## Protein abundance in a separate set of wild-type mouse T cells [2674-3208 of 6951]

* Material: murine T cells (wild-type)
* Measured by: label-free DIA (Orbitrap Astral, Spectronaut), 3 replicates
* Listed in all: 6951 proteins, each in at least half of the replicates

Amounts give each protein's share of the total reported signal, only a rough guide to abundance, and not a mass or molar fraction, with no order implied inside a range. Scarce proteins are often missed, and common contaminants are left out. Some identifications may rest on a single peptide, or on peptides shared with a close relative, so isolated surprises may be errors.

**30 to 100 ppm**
* Abcb1a
* Abcf3
* Abhd11
* Abi2
* Abraxas1
* Acot2
* Acox3
* Acss2
* Adgre5
* Afg2b
* Ahcyl1
* Ak3
* Akna
* Akt2
* Aldh1b1
* Alkbh3
* Anapc1
* Anapc5
* Ankfy1
* Anln
* Apobr
* Arap1
* Arfgap3
* Arfgef1
* Arhgap17
* Arhgef7
* Arid4b
* Arih2
* Armc8
* Aspscr1
* Atad1
* Atf7ip
* Atg5
* Atp13a1
* Atp5f1e
* Atrx
* Atxn2
* Aurka
* Bag1
* Bccip
* Bcl2l1
* Bcl2l13
* Bcr
* Becn1
* Bicd2
* Birc5
* Bloc1s2
* Bola3
* Btf3l4
* Bud23
* C1d
* C2cd5
* Cbll1
* Cbx4
* Ccdc22
* Ccdc25
* Ccdc43
* Ccdc86
* Ccnt1
* Cd2ap
* Cdc26
* Cdc34
* Cdca8
* Cdkn1b
* Cept1
* Chd1
* Chd1l
* Chtf18
* Cirbp
* Cisd1
* Cks2
* Clasp1
* Clasp2
* Clk3
* Clpb
* Clpx
* Cmc2
* Cnot11
* Cnot6l
* Cnpy3
* Coa7
* Coil
* Commd10
* Commd3
* Copg2
* Cops7b
* Cox7a2
* Cpt2
* Cryzl1
* Cst3
* Ctc1
* Ctdspl2
* Cth
* Ctsa
* Ctu2
* Cul4a
* Cux1
* Cybc1
* Daxx
* Dctn4
* Dcun1d5
* Dda1
* Ddah2
* Ddx10
* Ddx51
* Ddx52
* Dennd4b
* Dennd4c
* Dgkz
* Dglucy
* Dhdh
* Dhps
* Dhx29
* Dicer1
* Dido1
* Dimt1
* Dip2b
* Dlgap4
* Dnajb6
* Dnajc11
* Dock11
* Dph1
* Dph5
* Dph7
* Dpp9
* DSCC1
* Dtd2
* Dvl2
* Dynlt1
* E2f4
* Echdc1
* Eefsec
* Ehbp1l1
* Ehd3
* Eif1b
* Eif4a2
* Eif4e2
* Eif4enif1
* Elp4
* Epn1
* Erbin
* Ercc6l
* Esf1
* Espn
* Ethe1
* Etv6
* Evi2b
* Exoc1
* Exoc3
* Exoc7
* Exosc2
* Ezh2
* F13a1
* Faf2
* Fam76b
* Fam98a
* Fanci
* Fbxo4
* Flot2
* Fnbp4
* Fosl2
* Foxp1
* Fto
* Gadd45gip1
* Galk2
* Galnt3
* Galt
* Gbp4
* Gclc
* Gem
* Gga2
* Ggh
* Gid8
* Gigyf2
* Gimap5
* Gimap8
* Gins1
* Gins2
* Gins3
* Glmn
* Gm12250
* Gmip
* Gne
* Gng12
* Gnpnat1
* Golga2
* Golga5
* Golph3
* Gpalpp1
* Gpkow
* Gpsm3
* Gstt1
* Gtf3c5
* H1-1
* Haus3
* Haus5
* Hdac2
* Hdhd5
* Heatr5b
* Hectd1
* Hectd3
* Hells
* Hibch
* Hid1
* Hint2
* Hjurp
* Hmgn1
* Hmgn2
* Hook1
* Hp1bp3
* Hscb
* Hsd17b8
* Hspa4l
* Htatip2
* Iars2
* Icam1
* Ifi30
* Ikbkb
* Incenp
* Inpp4b
* Ints10
* Ints11
* Ints2
* Ints3
* Iscu
* Itgb1bp1
* Itgb7
* Ivns1abp
* Iws1
* Jak3
* Junb
* Kdm2a
* Kdm4a
* Kdm5c
* Khnyn
* Kif2c
* Kin
* Klc1
* Klc3
* Klc4
* Klhdc4
* Knstrn
* Kpna1
* Krr1
* Lactb2
* Larp4
* Las1l
* Lat
* Lbh
* Limd1
* Lin7c
* Lpp
* Lrch1
* Lrch4
* Ltn1
* Ly75
* Madd
* Man2b2
* Man2c1
* Map2k4
* Mapk9
* Mapkapk2
* Mavs
* Med11
* Med20
* Med22
* Mettl1
* Mindy3
* Mki67
* Mmtag2
* Mob2
* Mrpl15
* Mrpl24
* Mrpl46
* Mrps27
* Mrps28
* Msto1
* Mt3
* Mta1
* Mtch1
* Mtmr1
* Mtmr12
* Mtmr6
* Mvb12a
* Myo1e
* Myo9b
* Naa20
* Naa35
* Nab2
* Nanp
* Ncln
* Ndc1
* Ndufa8
* Nedd4l
* Neu1
* Nfkbia
* Nfkbib
* Nfs1
* Nfu1
* Niban2
* Nkap
* Nln
* Nmd3
* Noc4l
* Nom1
* Nop9
* Nsd3
* Nsrp1
* Nsun5
* Nt5c3a
* Ntpcr
* Nucks1
* Nudcd1
* Nufip2
* Nxn
* Nxt1
* Ociad1
* Osbp
* Osbpl3
* Osbpl8
* Pank2
* Parp14
* Patl1
* Pbrm1
* Pcbd2
* Pcca
* Pcid2
* Pcm1
* Pdcd2
* Pdcl
* Pdrg1
* Pds5a
* Pelo
* Pex1
* Pex19
* Pfkfb2
* Pgpep1
* Pgrmc2
* Phc3
* Phf10
* Pi4ka
* Pigq
* Pik3c3
* Pik3r4
* Pklr
* Plbd2
* Plod3
* Plrg1
* Plscr1
* Pno1
* Pnpt1
* Poglut1
* Pole4
* Polr1b
* Polr1g
* Polr1h
* Polr2l
* Polr3c
* Ppm1f
* Ppp1r11
* Ppp1r9b
* Ppp2r2d
* Ppp2r5c
* Ppp2r5e
* Ppp3ca
* Ppwd1
* Preb
* Prex1
* Prkd2
* Prp4k
* Prune1
* Psap
* Psmd10
* Psmg3
* Ptgr1
* Ptpn22
* Ptpn9
* Pum1
* Pum3
* Pus10
* Q80WR5 (UPF0688 protein C1orf174 homolog)
* Q8WUR0 (Protein C19orf12 homolog)
* Q922M7 (Ashwin)
* Q9D937 (Uncharacterized protein C11orf98 homolog)
* Rab3gap2
* Rabep1
* Rabgef1
* Rabif
* Racgap1
* Ranbp9
* Rap2a
* Rasgrp1
* Rbm33
* Rcl1
* Reps1
* Rexo4
* Rfk
* Rgs10
* Rgs14
* Rheb
* Rif1
* Rigi
* Ring1
* Riok3
* Rnf181
* Rngtt
* Rpl7l1
* Rpp40
* Rraga
* Rragd
* Rrp15
* Rsbn1
* Sap130
* Sap30bp
* Sars2
* Sbno1
* Sbno2
* Scaf1
* Scaf8
* Scamp2
* Scamp3
* Scoc
* Scyl1
* Scyl2
* Sec11c
* Sec62
* Senp3
* Setd1a
* Sh2d2a
* Sik3
* Sipa1l1
* Sit1
* Slain2
* Slbp
* Slc25a24
* Slc30a7
* Slc7a1
* Slx9
* Smad2
* Sp1
* Spag9
* Sptlc1
* Srp19
* Srpk2
* Srprb
* Ssna1
* Ssu72
* Stam
* Stam2
* Stau1
* Steep1
* Stk38
* Stx12
* Stx4
* Sugp1
* Supt4h1a/Supt4h1b
* Surf4
* Surf6
* Svil
* Syne3
* Tacc1
* Tars2
* Tbc1d10b
* Tbc1d9b
* Tbce
* Tbx21
* Tecpr1
* Tecr
* Tfip11
* Thada
* Thap12
* Thoc5
* Tia1
* Timeless
* Timm17b
* Tlk2
* Tm9sf2
* Tmem43
* Tmx2
* Tnfaip3
* Tnip1
* Tollip
* Tomm6
* Topbp1
* Tor1aip1
* Tp53bp1
* Tpp1
* Tpx2
* Traf3ip3
* Trappc11
* Trappc12
* Trappc2l
* Trappc4
* Trim56
* Trip12
* Trir
* Tsc22d4
* Ttc38
* Ttc5
* Twf1
* Uap1
* Uba52
* Ube2c
* Ube2e1
* Ube2r2
* Ube2t
* Ubqln1
* Ubr2
* Uhrf1
* Upf2
* Utp23
* Utp25
* Vps13a
* Vps37b
* Vps72
* Wdr33
* Wdr44
* Wdr6
* Wdr70
* Wdr82
* Wdr91
* Xpot
* Xrcc6
* Xrn1
* Yme1l1
* Ythdf3
* Yy1
* Zbp1
* Zc3h13
* Zdhhc20
* Zfand2b
* Zfand6
* Znf326
* Znf330
* Zzef1